== MePC 40:1 ==

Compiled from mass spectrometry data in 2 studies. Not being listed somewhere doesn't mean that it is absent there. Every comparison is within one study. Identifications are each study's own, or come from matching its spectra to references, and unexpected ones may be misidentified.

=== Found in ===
MIA PaCa-2 cells (Homo sapiens): 1 study
CD8+ T cells (Mus musculus): 1 study

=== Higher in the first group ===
phosphoethanolamine (1 day) vs control medium [activated OT-I CD8+ T cells from mice expanded in culture]: 3.5-fold (n=5)
phosphoethanolamine (3 days) vs control medium [activated OT-I CD8+ T cells from mice expanded in culture]: 2.9-fold (n=5)
phosphoethanolamine (5 days) vs control medium [activated OT-I CD8+ T cells from mice expanded in culture]: 3-fold (n=5)